ACTB Actin, cytoplasmic 1 in Macaca mulatta

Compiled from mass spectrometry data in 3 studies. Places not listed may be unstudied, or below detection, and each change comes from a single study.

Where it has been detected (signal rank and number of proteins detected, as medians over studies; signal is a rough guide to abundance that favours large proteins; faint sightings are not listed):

uterus; rank 1 of 4800 (1 study)
fallopian tube; rank 2 of 6400 (1 study)
carotid artery; rank 2 of 4500 (1 study)
seminal plasma; rank 96 of 1600 (1 study)

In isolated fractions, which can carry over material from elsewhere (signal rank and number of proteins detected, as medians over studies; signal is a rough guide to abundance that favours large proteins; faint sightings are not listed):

amniotic fluid, depleted of abundant proteins; rank 150 of 1300 (1 study)